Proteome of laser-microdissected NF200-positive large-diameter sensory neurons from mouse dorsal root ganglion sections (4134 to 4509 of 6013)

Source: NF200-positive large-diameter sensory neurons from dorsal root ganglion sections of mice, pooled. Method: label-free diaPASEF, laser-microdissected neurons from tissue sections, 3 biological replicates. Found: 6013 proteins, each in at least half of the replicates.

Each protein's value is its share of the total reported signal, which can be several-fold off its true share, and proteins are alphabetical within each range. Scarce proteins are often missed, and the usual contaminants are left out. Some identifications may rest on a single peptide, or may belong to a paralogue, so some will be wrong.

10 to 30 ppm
• Aars2 – Alanine--tRNA ligase, mitochondrial [Q14CH7]
• Abca6 – ATP-binding cassette sub-family A member 6 [Q8K441]
• Abcg1 – ATP-binding cassette sub-family G member 1 [Q64343]
• Acot11 – Acyl-coenzyme A thioesterase 11 [Q8VHQ9]
• Adam23 – Disintegrin and metalloproteinase domain-containing protein 23 [Q9R1V7]
• Adnp – Activity-dependent neuroprotector homeobox protein [Q9Z103]
• Afg2a – ATPase family gene 2 protein homolog A [Q3UMC0]
• Afm – Afamin [O89020]
• Agap1 – Arf-GAP with GTPase, ANK repeat and PH domain-containing protein 1 [Q8BXK8]
• Agpat5 – 1-acyl-sn-glycerol-3-phosphate acyltransferase epsilon [Q9D1E8]
• Aif1l – Allograft inflammatory factor 1-like [Q9EQX4]
• Aimp2 – Aminoacyl tRNA synthase complex-interacting multifunctional protein 2 [Q8R010]
• Akap9 – A-kinase anchor protein 9 [Q70FJ1]
• Akt1s1 – Proline-rich AKT1 substrate 1 [Q9D1F4]
• Alox12 – Polyunsaturated fatty acid lipoxygenase ALOX12 [P39655]
• Amigo3 – Amphoterin-induced protein 3 [Q8C2S7]
• Ankle2 – Ankyrin repeat and LEM domain-containing protein 2 [Q6P1H6]
• Ankrd50 – Ankyrin repeat domain 50 [A6H6J9]
• Anpep – Aminopeptidase N [P97449]
• Arhgap27 – Rho GTPase-activating protein 27 [A2AB59]
• Arhgap32 – Rho GTPase-activating protein 32 [Q811P8]
• Arhgap5 – Rho GTPase-activating protein 5 [P97393]
• Arid1b – AT-rich interactive domain-containing protein 1B [E9Q4N7]
• Armh3 – Armadillo-like helical domain-containing protein 3 [Q6PD19]
• Arvcf – Splicing regulator ARVCF [P98203]
• As3mt – Arsenite methyltransferase [Q91WU5]
• Asic3 – Acid-sensing ion channel 3 [Q6X1Y6]
• Atcay – Caytaxin [Q8BHE3]
• Atg2a – Autophagy-related protein 2 homolog A [Q6P4T0]
• Atp11a – Phospholipid-transporting ATPase IH [P98197]
• Atp2b3 – Calcium-transporting ATPase [Q0VF55]
• B3galt6 – Beta-1,3-galactosyltransferase 6 [Q91Z92]
• B4galnt1 – Beta-1,4 N-acetylgalactosaminyltransferase 1 [Q09200]
• Bid – BH3-interacting domain death agonist [P70444]
• Bod1l – Biorientation of chromosomes in cell division protein 1-like 1 [E9Q6J5]
• Bpgm – Bisphosphoglycerate mutase [P15327]
• C4b – Complement C4-B [P01029]
• Camsap1 – Calmodulin-regulated spectrin-associated protein 1 [A2AHC3]
• Cant1 – Soluble calcium-activated nucleotidase 1 [Q8VCF1]
• Carm1 – Histone-arginine methyltransferase CARM1 [Q9WVG6]
• Carmil3 – Capping protein, Arp2/3 and myosin-I linker protein 3 [Q3UFQ8]
• Cars2 – Probable cysteine--tRNA ligase, mitochondrial [Q8BYM8]
• Casp3 – Caspase-3 [P70677]
• Ccdc127 – Coiled-coil domain-containing protein 127 [Q3TC33]
• Ccdc134 – Coiled-coil domain-containing protein 134 [Q8C7V8]
• Ccdc141 – Coiled-coil domain-containing protein 141 [E9Q8Q6]
• Ccdc186 – Coiled-coil domain-containing protein 186 [Q8C9S4]
• Ccdc88a – Girdin [Q5SNZ0]
• Ccp110 – Centriolar coiled-coil protein of 110 kDa [Q7TSH4]
• Cd34 – Hematopoietic progenitor cell antigen CD34 [Q64314]
• Cdh19 – Cadherin 19, type 2 [E9Q3A7]
• Cdkn2aip – CDKN2A-interacting protein [Q8BI72]
• Cep131 – Centrosomal protein of 131 kDa [Q62036]
• Cfi – Complement factor I [Q61129]
• Cgnl1 – Cingulin-like protein 1 [Q6AW69]
• Chac2 – Putative glutathione-specific gamma-glutamylcyclotransferase 2 [Q9CQG1]
• Chchd7 – Coiled-coil-helix-coiled-coil-helix domain-containing protein 7 [Q8K2Q5]
• Chkb – Choline/ethanolamine kinase [O55229]
• Cisd2 – CDGSH iron-sulfur domain-containing protein 2 [Q9CQB5]
• Clec2l – C-type lectin domain family 2 member L [P0C7M9]
• Cmbl – Carboxymethylenebutenolidase homolog [Q8R1G2]
• Cmtm5 – CKLF-like MARVEL transmembrane domain-containing protein 5 [Q9D6G9]
• Cntfr – Ciliary neurotrophic factor receptor subunit alpha [O88507]
• Col5a3 – Collagen type V alpha 3 chain [Q9JLI2]
• Commd8 – COMM domain-containing protein 8 [Q9CZG3]
• Cox15 – Heme A synthase COX15 [Q8BJ03]
• Cpa4 – Carboxypeptidase A4 [Q6P8K8]
• Cpox – Oxygen-dependent coproporphyrinogen-III oxidase, mitochondrial [P36552]
• Creb1 – Cyclic AMP-responsive element-binding protein 1 [Q01147]
• Crtc2 – CREB-regulated transcription coactivator 2 [Q3U182]
• Cryzl1 – Quinone oxidoreductase-like protein 1 [Q921W4]
• Csad – Cysteine sulfinic acid decarboxylase [Q9DBE0]
• Csnk1g2 – Casein kinase I isoform gamma-2 [Q8BVP5]
• Ctr9 – RNA polymerase-associated protein CTR9 homolog [Q62018]
• Cux1 – Homeobox protein cut-like 1 [P53564]
• Dact3 – Dapper homolog 3 [Q0PHV7]
• Dcaf1 – DDB1- and CUL4-associated factor 1 [Q80TR8]
• Ddhd2 – Triacylglycerol hydrolase DDHD2 [Q80Y98]
• Ddx24 – ATP-dependent RNA helicase DDX24 [Q9ESV0]
• Ddx51 – ATP-dependent RNA helicase DDX51 [Q6P9R1]
• Dgat1 – Diacylglycerol O-acyltransferase 1 [Q9Z2A7]
• Dhrs13 – Dehydrogenase/reductase SDR family member 13 [Q5SS80]
• Dlg2 – Disks large homolog 2 [Q91XM9]
• Dock9 – Dedicator of cytokinesis protein 9 [Q8BIK4]
• Dohh – Deoxyhypusine hydroxylase [Q99LN9]
• Dusp23 – Dual specificity protein phosphatase 23 [Q6NT99]
• Eefsec – Selenocysteine-specific elongation factor [Q9JHW4]
• Efr3b – Protein EFR3 homolog B [Q6ZQ18]
• Egln1 – Egl nine homolog 1 [Q91YE3]
• Eif1ad14 – Eukaryotic translation initiation factor 4C [A0A1Y7VLT7]
• Elovl5 – Very long chain fatty acid elongase 5 [Q8BHI7]
• Elp5 – Elongator complex protein 5 [Q99L85]
• Engase – Cytosolic endo-beta-N-acetylglucosaminidase [Q8BX80]
• Enpp4 – Bis(5'-adenosyl)-triphosphatase enpp4 [Q8BTJ4]
• Enpp5 – Ectonucleotide pyrophosphatase/phosphodiesterase family member 5 [Q9EQG7]
• Eral1 – GTPase Era, mitochondrial [Q9CZU4]
• Evi5 – Ecotropic viral integration site 5 protein [P97366]
• Exoc5 – Exocyst complex component 5 [Q3TPX4]
• Exoc6 – Exocyst complex component 6 [Q8R313]
• Eya3 – Protein phosphatase EYA3 [P97480]
• F8a1 – 40-kDa huntingtin-associated protein [Q00558]
• Fads6 – Fatty acid desaturase 6 [Q80UG1]
• Fam219a – Protein FAM219A [Q9D772]
• Fbxl15 – F-box/LRR-repeat protein 15 [Q91W61]
• Fbxw11 – F-box/WD repeat-containing protein 11 [Q5SRY7]
• Fchsd2 – F-BAR and double SH3 domains protein 2 [Q3USJ8]
• Fhip1b – FHF complex subunit HOOK-interacting protein 1B [Q3U2I3]
• Focad – Focadhesin [A2AKG8]
• Galnt13 – Polypeptide N-acetylgalactosaminyltransferase 13 [Q8CF93]
• Gas7 – Growth arrest-specific protein 7 [Q60780]
• Gatad2a – Transcriptional repressor p66 alpha [Q8CHY6]
• Gbp2 – Guanylate-binding protein 2 [Q9Z0E6]
• Ghdc – GH3 domain-containing protein [Q99J23]
• Gimap4 – GTPase IMAP family member 4 [Q99JY3]
• Gkap1 – G kinase-anchoring protein 1 [Q9JMB0]
• Gla – Alpha-galactosidase A [P51569]
• Gmds – GDP-mannose 4,6 dehydratase [Q8K0C9]
• Gmppa – Mannose-1-phosphate guanylyltransferase regulatory subunit alpha [Q922H4]
• Gna12 – Guanine nucleotide-binding protein subunit alpha-12 [P27600]
• Gna14 – Guanine nucleotide-binding protein subunit alpha-14 [P30677]
• Gnpat – Dihydroxyacetone phosphate acyltransferase [P98192]
• Gpkow – G-patch domain and KOW motifs-containing protein [Q56A08]
• Gpld1 – Phosphatidylinositol-glycan-specific phospholipase D [O70362]
• Gpr158 – Metabotropic glycine receptor [Q8C419]
• Grb14 – Growth factor receptor-bound protein 14 [Q9JLM9]
• Grwd1 – Glutamate-rich WD repeat-containing protein 1 [Q810D6]
• Gucy1a2 – guanylate cyclase [F8VQK3]
• Hdhd3 – Haloacid dehalogenase-like hydrolase domain-containing protein 3 [Q9CYW4]
• Homer1 – Homer protein homolog 1 [Q9Z2Y3]
• Homer2 – Homer protein homolog 2 [Q9QWW1]
• Hs1bp3 – HCLS1-binding protein 3 [Q3TC93]
• Hspa13 – Heat shock 70 kDa protein 13 [Q8BM72]
• Hycc2 – Hyccin 2 [Q8C729]
• Iba57 – Iron-sulfur cluster assembly factor IBA57, mitochondrial [Q8CAK1]
• Ica1 – Islet cell autoantigen 1 [P97411]
• Icmt – Protein-S-isoprenylcysteine O-methyltransferase [Q9EQK7]
• Il6st – Interleukin-6 receptor subunit beta [Q00560]
• Inpp5f – Phosphatidylinositide phosphatase SAC2 [Q8CDA1]
• Ipo9 – Importin-9 [Q91YE6]
• Irf2bpl – Probable E3 ubiquitin-protein ligase IRF2BPL [Q8K3X4]
• Jph4 – Junctophilin-4 [Q80WT0]
• Kank2 – KN motif and ankyrin repeat domain-containing protein 2 [Q8BX02]
• Kcnt1 – Potassium channel subfamily T member 1 [Q6ZPR4]
• Kctd17 – Potassium channel tetramerisation domain containing 17 [E0CYQ0]
• Kctd6 – BTB/POZ domain-containing protein KCTD6 [Q8BNL5]
• Khdc4 – KH homology domain-containing protein 4 [Q3TCX3]
• Kif16b – Kinesin-like protein KIF16B [B1AVY7]
• Kyat3 – Kynurenine--oxoglutarate transaminase 3 [Q71RI9]
• Lcmt1 – Leucine carboxyl methyltransferase 1 [A2RTH5]
• Ldah – Lipid droplet-associated hydrolase [Q8BVA5]
• Llgl1 – Lethal(2) giant larvae protein homolog 1 [Q80Y17]
• Lonrf2 – LON peptidase N-terminal domain and ring finger 2 [F6ZE64]
• Lpgat1 – Acyl-CoA:lysophosphatidylglycerol acyltransferase 1 [Q91YX5]
• Lrrc40 – Leucine-rich repeat-containing protein 40 [Q9CRC8]
• Lsg1 – Large subunit GTPase 1 homolog [Q3UM18]
• Lysmd2 – LysM and putative peptidoglycan-binding domain-containing protein 2 [Q9D7V2]
• Maea – E3 ubiquitin-protein transferase MAEA [Q4VC33]
• Man1c1 – alpha-1,2-Mannosidase [Q6NXK9]
• Map2k6 – Dual specificity mitogen-activated protein kinase kinase 6 [P70236]
• Mapk10 – Mitogen-activated protein kinase 10 [Q61831]
• Mapk8 – Mitogen-activated protein kinase 8 [Q91Y86]
• Mapkap1 – Target of rapamycin complex 2 subunit MAPKAP1 [Q8BKH7]
• Marchf5 – E3 ubiquitin-protein ligase MARCHF5 [Q3KNM2]
• Mboat2 – Membrane-bound glycerophospholipid O-acyltransferase 2 [Q8R3I2]
• Mcat – Malonyl-CoA-acyl carrier protein transacylase, mitochondrial [Q8R3F5]
• Mctp1 – Multiple C2 and transmembrane domain-containing protein 1 [E9PV86]
• Me3 – NADP-dependent malic enzyme, mitochondrial [Q8BMF3]
• Megf8 – Multiple epidermal growth factor-like domains protein 8 [P60882]
• Mettl27 – Methyltransferase like 27 [Q8BGM4]
• Mfsd10 – Major facilitator superfamily domain-containing protein 10 [Q9D2V8]
• Mgat2 – Alpha-1,6-mannosyl-glycoprotein 2-beta-N-acetylglucosaminyltransferase [Q921V5]
• Mgst1 – Microsomal glutathione S-transferase 1 [Q91VS7]
• Mib1 – E3 ubiquitin-protein ligase MIB1 [Q80SY4]
• Mipep – Mitochondrial intermediate peptidase [A6H611]
• Mkrn1 – E3 ubiquitin-protein ligase makorin-1 [Q9QXP6]
• Mras – Ras-related protein M-Ras [O08989]
• Mre11 – Double-strand break repair protein MRE11 [Q61216]
• Mri1 – Methylthioribose-1-phosphate isomerase [Q9CQT1]
• Mrpl20 – Large ribosomal subunit protein bL20m [Q9CQL4]
• Mrpl32 – Large ribosomal subunit protein bL32m [Q9DCI9]
• Mrps11 – Small ribosomal subunit protein uS11m [Q9DCA2]
• Mrps21 – Small ribosomal subunit protein bS21m [P58059]
• Mrps6 – Small ribosomal subunit protein bS6m [P58064]
• Msi1 – RNA-binding protein Musashi homolog 1 [Q61474]
• Mtmr3 – Phosphatidylinositol-3,5-bisphosphate 3-phosphatase MTMR3 [Q8K296]
• Mtnd5 – NADH-ubiquinone oxidoreductase chain 5 [P03921]
• Mtr – Methionine synthase [A6H5Y3]
• Mtrex – Exosome RNA helicase MTR4 [Q9CZU3]
• Mtrf1 – Peptide chain release factor 1, mitochondrial [Q8K126]
• Myo1d – Unconventional myosin-Id [Q5SYD0]
• Myo6 – Unconventional myosin-VI [Q64331]
• Myorg – Myogenesis-regulating glycosidase [Q69ZQ1]
• Naaa – N-acylethanolamine-hydrolyzing acid amidase [Q9D7V9]
• Nat10 – RNA cytidine acetyltransferase [Q8K224]
• Necab2 – N-terminal EF-hand calcium-binding protein 2 [Q91ZP9]
• Nek6 – Serine/threonine-protein kinase Nek6 [Q9ES70]
• Nelfb – Negative elongation factor B [Q8C4Y3]
• Nfkb1 – Nuclear factor NF-kappa-B p105 subunit [P25799]
• Nfkb2 – Nuclear factor NF-kappa-B p100 subunit [Q9WTK5]
• Nfx1 – Transcriptional repressor NF-X1 [B1AY10]
• Nhlrc2 – NHL repeat-containing protein 2 [Q8BZW8]
• Nhsl3 – NHS-like protein 3 [A2A7S8]
• Nit2 – Omega-amidase NIT2 [Q9JHW2]
• Nmral1 – NmrA-like family domain-containing protein 1 [Q8K2T1]
• Nol11 – Nucleolar protein 11 [Q8BJW5]
• Nop2 – 28S rRNA (cytosine-C(5))-methyltransferase [Q922K7]
• Nprl3 – GATOR1 complex protein NPRL3 [Q8VIJ8]
• Nrip3 – Nuclear receptor-interacting protein 3 [Q9JJR9]
• Nrxn1 – Neurexin-1 [Q9CS84]
• Ntmt1 – N-terminal Xaa-Pro-Lys N-methyltransferase 1 [Q8R2U4]
• Ntrk2 – BDNF/NT-3 growth factors receptor [P15209]
• Nup210 – Nuclear pore membrane glycoprotein 210 [Q9QY81]
• Nup37 – Nucleoporin Nup37 [Q9CWU9]
• Nxf1 – Nuclear RNA export factor 1 [Q99JX7]
• Nxn – Nucleoredoxin [P97346]
• Olfml3 – Olfactomedin-like protein 3 [Q8BK62]
• Osbpl2 – Oxysterol-binding protein-related protein 2 [Q8BX94]
• Oscp1 – Protein OSCP1 [Q8BHW2]
• Ostc – Oligosaccharyltransferase complex subunit OSTC [Q78XF5]
• Ovca2 – Esterase OVCA2 [Q9D7E3]
• Oxa1l – Mitochondrial inner membrane protein OXA1L [Q8BGA9]
• P2rx4 – P2X purinoceptor 4 [Q9JJX6]
• Paf1 – RNA polymerase II-associated factor 1 homolog [Q8K2T8]
• Pank4 – 4'-phosphopantetheine phosphatase [Q80YV4]
• Patj – InaD-like protein [Q63ZW7]
• Pcdh1 – Protocadherin 1 [Q8CFX3]
• Pcdh7 – Protocadherin 7 [A2RS43]
• Pcolce – Procollagen C-endopeptidase enhancer 1 [Q61398]
• Pde12 – 2',5'-phosphodiesterase 12 [Q3TIU4]
• Pggt1b – Geranylgeranyl transferase type-1 subunit beta [Q8BUY9]
• Pick1 – PRKCA-binding protein [Q62083]
• Pih1d1 – PIH1 domain-containing protein 1 [Q9CQJ2]
• Pik3r1 – Phosphatidylinositol 3-kinase regulatory subunit alpha [P26450]
• Plcb1 – 1-phosphatidylinositol 4,5-bisphosphate phosphodiesterase beta-1 [Q9Z1B3]
• Plcd1 – 1-phosphatidylinositol 4,5-bisphosphate phosphodiesterase delta-1 [Q8R3B1]
• Plekha5 – Pleckstrin homology domain containing, family A member 5 [E9Q6H8]
• Pml – Protein PML [Q60953]
• Pnp – Purine nucleoside phosphorylase [P23492]
• Pofut2 – GDP-fucose protein O-fucosyltransferase 2 [Q8VHI3]
• Polr3c – DNA-directed RNA polymerase III subunit RPC3 [Q9D483]
• Pomk – Protein O-mannose kinase [Q3TUA9]
• Ppard – Peroxisome proliferator-activated receptor delta [P35396]
• Ppat – Amidophosphoribosyltransferase [Q8CIH9]
• Ppfia2 – Liprin-alpha-2 [Q8BSS9]
• Ppig – Peptidyl-prolyl cis-trans isomerase G [A2AR02]
• Ppip5k1 – Inositol hexakisphosphate and diphosphoinositol-pentakisphosphate kinase 1 [A2ARP1]
• Ppp1r13b – Apoptosis-stimulating of p53 protein 1 [Q62415]
• Ppp4r1 – Serine/threonine-protein phosphatase 4 regulatory subunit 1 [Q8K2V1]
• Ppp6r3 – Serine/threonine-protein phosphatase 6 regulatory subunit 3 [Q922D4]
• Prnp – Major prion protein [P04925]
• Psmb8 – Proteasome subunit beta type-8 [P28063]
• Psmb9 – Proteasome subunit beta type-9 [P28076]
• Psme3ip1 – PSME3-interacting protein [Q91WE2]
• Ptges2 – Prostaglandin E synthase 2 [Q8BWM0]
• Ptgr1 – Prostaglandin reductase 1 [Q91YR9]
• Ptk7 – Inactive tyrosine-protein kinase 7 [Q8BKG3]
• Ptp4a1 – Protein tyrosine phosphatase type IVA 1 [Q63739]
• Ptprf – Receptor-type tyrosine-protein phosphatase F [A2A8L5]
• Pwwp3a – PWWP domain-containing DNA repair factor 3A [Q6DID5]
• Pygl – Glycogen phosphorylase, liver form [Q9ET01]
• Q5EBG8 – Uncharacterized protein C1orf50 homolog
• Q8BGK9 – Uncharacterized protein C3orf18 homolog
• Q9CYI0 – Protein Njmu-R1
• Q9D7E4 – UPF0449 protein C19orf25 homolog
• R3hcc1 – R3H and coiled-coil domain-containing protein 1 [Q8BSI6]
• R3hdm1 – R3H domain containing 1 [E9Q9Q2]
• Rab22a/Rab31 – Ras-related protein Rab-22A [P35285]
• Rab9a – Ras-related protein Rab-9A [Q9R0M6]
• Rabggtb – Geranylgeranyl transferase type-2 subunit beta [P53612]
• Rars2 – Probable arginine--tRNA ligase, mitochondrial [Q3U186]
• Rasa1 – RAS p21 protein activator 1 [E9PYG6]
• Rasal2 – RAS protein activator like 2 [E9PW37]
• Rbbp5 – Retinoblastoma-binding protein 5 [Q8BX09]
• Rbfox2 – RNA binding protein fox-1 homolog 2 [Q8BP71]
• Rbm11 – Splicing regulator RBM11 [Q80YT9]
• Rbmxl2 – RNA binding motif protein, X-linked-like 2 [Q9DAE2]
• Rcan1 – Calcipressin-1 [Q9JHG6]
• Retreg3 – Reticulophagy regulator 3 [Q9CQV4]
• Rgs4 – Regulator of G-protein signaling 4 [O08899]
• Riok3 – Serine/threonine-protein kinase RIO3 [Q9DBU3]
• Rlbp1 – Retinaldehyde-binding protein 1 [Q9Z275]
• Rmdn1 – Regulator of microtubule dynamics protein 1 [Q9DCV4]
• Rnf123 – E3 ubiquitin-protein ligase RNF123 [Q5XPI3]
• Rnf25 – E3 ubiquitin-protein ligase RNF25 [Q9QZR0]
• Rps6ka4 – Ribosomal protein S6 kinase alpha-4 [Q9Z2B9]
• Rps6kc1 – Ribosomal protein S6 kinase delta-1 [Q8BLK9]
• Rrp1 – Ribosomal RNA processing protein 1 homolog A [P56183]
• Rrp1b – Ribosomal RNA processing protein 1 homolog B [Q91YK2]
• Sap30bp – SAP30-binding protein [Q02614]
• Sbno1 – Protein strawberry notch homolog 1 [Q689Z5]
• Scaf11 – SR-related CTD-associated factor 11 [E9PZM7]
• Scamp4 – Secretory carrier-associated membrane protein 4 [Q9JKV5]
• Scly – Selenocysteine lyase [Q9JLI6]
• Scn8a – Sodium channel protein type 8 subunit alpha [Q9WTU3]
• Sdhaf2 – Succinate dehydrogenase assembly factor 2, mitochondrial [Q8C6I2]
• Sdhd – Succinate dehydrogenase [ubiquinone] cytochrome b small subunit, mitochondrial [Q9CXV1]
• Sema4b – Semaphorin-4B [Q62179]
• Serhl – Serine hydrolase-like protein [Q9EPB5]
• Serpini1 – Neuroserpin [O35684]
• Sf3a2 – Splicing factor 3A subunit 2 [Q62203]
• Sgsh – Heparan N-sulfatase [Q9EQ08]
• Sgsm1 – Small G protein signaling modulator 1 [Q8BPQ7]
• Sh2b1 – SH2B adapter protein 1 [Q91ZM2]
• Slain2 – SLAIN motif-containing protein 2 [Q8CI08]
• Slc17a6 – Vesicular glutamate transporter 2 [Q8BLE7]
• Slc25a13 – Electrogenic aspartate/glutamate antiporter SLC25A13, mitochondrial [Q9QXX4]
• Slc25a14 – Brain mitochondrial carrier protein 1 [Q9Z2B2]
• Slc25a24 – Mitochondrial adenyl nucleotide antiporter SLC25A24 [Q8BMD8]
• Slc2a6 – Solute carrier family 2, facilitated glucose transporter member 6 [Q3UDF0]
• Slc30a7 – Zinc transporter 7 [Q9JKN1]
• Slc41a3 – Solute carrier family 41 member 3 [Q921R8]
• Slc4a2 – Anion exchange protein 2 [P13808]
• Slc67a1 – Solute carrier family 22 member 18 [Q78KK3]
• Smad2 – Mothers against decapentaplegic homolog 2 [Q62432]
• Sms – Spermine synthase [P97355]
• Snrpb2 – U2 small nuclear ribonucleoprotein B'' [Q9CQI7]
• Snupn – Snurportin-1 [Q80W37]
• Sphk2 – Sphingosine kinase 2 [Q9JIA7]
• Spire1 – Protein spire homolog 1 [Q52KF3]
• Spock3 – Testican-3 [Q8BKV0]
• Spryd3 – SPRY domain containing 3 [E9Q9B3]
• Sptlc2 – Serine palmitoyltransferase 2 [P97363]
• Strip1 – Striatin-interacting protein 1 [Q8C079]
• Suclg2 – Succinate--CoA ligase [GDP-forming] subunit beta, mitochondrial [Q9Z2I8]
• Supv3l1 – ATP-dependent RNA helicase SUPV3L1, mitochondrial [Q80YD1]
• Surf1 – Surfeit locus protein 1 [P09925]
• Tab1 – TGF-beta-activated kinase 1 and MAP3K7-binding protein 1 [Q8CF89]
• Tacc2 – Transforming acidic coiled-coil-containing protein 2 [Q9JJG0]
• Tafa2 – Chemokine-like protein TAFA-2 [Q7TPG7]
• Tapbpl – Tapasin-related protein [Q8VD31]
• Tax1bp1 – Tax1-binding protein 1 homolog [Q3UKC1]
• Tbc1d10a – TBC1 domain family member 10A [P58802]
• Tbck – TBC domain-containing protein kinase-like protein [Q8BM85]
• Tbl1xr1 – F-box-like/WD repeat-containing protein TBL1XR1 [Q8BHJ5]
• Ten1 – CST complex subunit TEN1 [Q9D7K2]
• Tex10 – Testis-expressed protein 10 [Q3URQ0]
• Thoc2 – THO complex subunit 2 [B1AZI6]
• Tlcd4 – TLC domain-containing protein 4 [Q8CGF5]
• Tmcc1 – Transmembrane and coiled-coil domains protein 1 [Q69ZZ6]
• Tmem214 – Transmembrane protein 214 [Q8BM55]
• Tmem9 – Proton-transporting V-type ATPase complex assembly regulator TMEM9 [Q9CR23]
• Tmub1 – Transmembrane and ubiquitin-like domain-containing protein 1 [Q9JMG3]
• Tnrc6a – Trinucleotide repeat-containing gene 6A protein [Q3UHK8]
• Tnrc6b – Trinucleotide repeat-containing gene 6B protein [Q8BKI2]
• Tppp – Tubulin polymerization-promoting protein [Q7TQD2]
• Tprg1l – Tumor protein p63-regulated gene 1-like protein [Q9DBS2]
• Trappc11 – Trafficking protein particle complex subunit 11 [B2RXC1]
• Trim56 – E3 ubiquitin-protein ligase TRIM56 [Q80VI1]
• Trip12 – E3 ubiquitin-protein ligase TRIP12 [G5E870]
• Trmt10a – tRNA methyltransferase 10 homolog A [Q8C1Z8]
• Trmt10c – tRNA methyltransferase 10 homolog C [Q3UFY8]
• Tubgcp2 – Gamma-tubulin complex component 2 [Q921G8]
• Tulp3 – Tubby-related protein 3 [O88413]
• Txndc12 – Thioredoxin domain-containing protein 12 [Q9CQU0]
• Ubap1 – Ubiquitin-associated protein 1 [Q8BH48]
• Ube2a – Ubiquitin-conjugating enzyme E2 A [Q9Z255]
• Ubxn4 – UBX domain-containing protein 4 [Q8VCH8]
• Unc119 – Protein unc-119 homolog A [Q9Z2R6]
• Utp3 – Something about silencing protein 10 [Q9JI13]
• Uvrag – UV radiation resistance-associated protein [Q8K245]
• Vamp4 – Vesicle-associated membrane protein 4 [O70480]
• Vps37c – Vacuolar protein sorting-associated protein 37C [Q8R105]
• Vps41 – Vacuolar protein sorting-associated protein 41 homolog [Q5KU39]
• Wdfy3 – WD repeat and FYVE domain-containing protein 3 [Q6VNB8]
• Wdr70 – WD repeat-containing protein 70 [Q3TWF6]
• Wdr81 – WD repeat-containing protein 81 [Q5ND34]
• Xrcc1 – DNA repair protein XRCC1 [Q60596]
• Yeats4 – YEATS domain-containing protein 4 [Q9CR11]
• Yipf6 – Protein YIPF6 [Q8BR70]
• Ythdc1 – YTH domain-containing protein 1 [E9Q5K9]
• Zc3h11a – Zinc finger CCCH domain-containing protein 11A [Q6NZF1]
• Zc3h7b – Zinc finger CCCH type containing 7B [F8VPP8]
• Zcchc17 – Zinc finger CCHC domain-containing protein 17 [Q9ESX4]
• Zfand5 – AN1-type zinc finger protein 5 [O88878]
• Zfyve16 – Zinc finger FYVE domain-containing protein 16 [Q80U44]
• Znf330 – Zinc finger protein 330 [Q922H9]